## signal transducing adaptor molecule (SH3 domain and ITAM motif) 2 (STAM2) in Equus caballus

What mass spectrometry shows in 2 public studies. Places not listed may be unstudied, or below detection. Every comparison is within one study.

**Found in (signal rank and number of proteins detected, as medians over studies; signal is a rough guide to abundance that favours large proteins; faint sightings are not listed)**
- superficial digital flexor tendon  #2500 of 4600 (1 study)
- common digital extensor tendon  #2300 of 3800 (1 study)
- deep digital flexor tendon  #2500 of 3900 (1 study)
- left atrium  #3000 of 4500 (1 study)
- left ventricle  #3000 of 4500 (1 study)
- right atrium  #3100 of 4800 (1 study)
- right ventricle  #3100 of 4600 (1 study)